At3g04480 – Diphthine--ammonia ligase in Arabidopsis thaliana

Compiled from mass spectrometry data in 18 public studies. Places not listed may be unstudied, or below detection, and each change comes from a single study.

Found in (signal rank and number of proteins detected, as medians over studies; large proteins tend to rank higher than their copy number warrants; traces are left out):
  root | rank 2000 of 7100 (4 studies, 1500 to 2500)
  leaf epidermis (Arabidopsis thaliana with Fusarium graminearum) | rank 1700 of 3600 (1 study)
  leaf | rank 1900 of 2800 (1 study)
  shoot | rank 2800 of 6100 (2 studies, 2100 to 3500)
  seedling | rank 2900 of 5600 (6 studies, 2500 to 3500)
  rosette | rank 2500 of 4000 (2 studies, 1700 to 3300)
  whole plant | rank 4300 of 7700 (2 studies, 2200 to 6400)
  seed | rank 4700 of 7800 (1 study)

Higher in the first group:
  pNHP1 line vs wild type — leaves of 28-day-old Arabidopsis thaliana plants — 2.1-fold (n=3)
  pNHP2 line vs wild type — leaves of 28-day-old Arabidopsis thaliana plants — 1.9-fold (n=3)
  72 h white light vs 0 h (etiolated) — whole seedlings of Arabidopsis thaliana Col-0 grown 3 days in the dark — 2.5-fold (n=3)
  96 h white light vs 0 h (etiolated) — whole seedlings of Arabidopsis thaliana Col-0 grown 3 days in the dark — 2-fold (n=3)
  var1-1 mutant vs wild type, under cold stress at 12 °C — whole Arabidopsis thaliana plants — 3.7-fold (n=3)
  nitrogen starvation vs control with nitrogen — Arabidopsis thaliana Col-0 plants — 1.7-fold (n=4)
  nitrogen starvation vs control with nitrogen, in atg7 knockout — Arabidopsis thaliana plants — 2-fold (n=4)
  nitrogen starvation vs control with nitrogen, in atg8 nine-gene mutant — Arabidopsis thaliana plants — 2-fold (n=4)

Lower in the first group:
  10 mM KNO3 vs 1 mM KNO3, in Col-0 wild type — roots of 11-day-old Arabidopsis thaliana seedlings — 1.8-fold (n=4)
  10 mM KNO3 vs 1 mM KNO3, in nlp7 mutant — roots of 11-day-old Arabidopsis thaliana seedlings — 1.7-fold (n=4)
  10 mM KNO3 vs 1 mM KNO3, in anac mutant — roots of 11-day-old Arabidopsis thaliana seedlings — 2.1-fold (n=3)